Lysosome immunoprecipitates from human glioblastoma stem-like cells: MALT1 inhibitor mepazine versus vehicle

MALT1 is a paracaspase that keeps lysosome abundance in check in glioblastoma stem-like cells. Here it was blocked with mepazine, a phenothiazine that inhibits it allosterically, and DMSO-treated cells served as the comparison. Intact lysosomes were captured from patient-derived glioblastoma stem-like cells carrying an HA-tagged lysosomal bait, using anti-HA beads. The comparison asks how MALT1 inhibition alters the protein content of the lysosome.

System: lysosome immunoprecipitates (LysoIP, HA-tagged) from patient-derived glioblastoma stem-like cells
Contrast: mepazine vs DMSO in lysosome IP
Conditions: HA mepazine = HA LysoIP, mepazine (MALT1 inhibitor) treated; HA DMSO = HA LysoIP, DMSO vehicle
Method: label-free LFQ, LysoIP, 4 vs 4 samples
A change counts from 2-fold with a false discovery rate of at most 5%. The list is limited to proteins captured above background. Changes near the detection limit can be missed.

Of 1597 proteins compared, 1 was higher and none lower in “HA mepazine” than in “HA DMSO”.

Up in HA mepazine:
gene	fold	same_direction_in
TMEM59	4.1x	4/4

Only TMEM59 passed the threshold, rising about fourfold. TMEM59 is a lysosomal and endosomal membrane protein that helps recruit the autophagy protein ATG16L1. Smaller shifts, including in lysosomal cholesterol transporters, may not reach significance in this comparison.